# Glycine max LOC100816488, STI1 domain-containing protein

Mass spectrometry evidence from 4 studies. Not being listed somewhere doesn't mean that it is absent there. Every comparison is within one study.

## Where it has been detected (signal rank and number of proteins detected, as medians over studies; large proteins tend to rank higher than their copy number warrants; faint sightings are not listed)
- alternative protein food	rank 480 of 4300 (1 study)
- root	rank 1000 of 5500 (1 study)
- seed	rank 860 of 3500 (1 study)
- leaf	rank 690 of 1900 (1 study)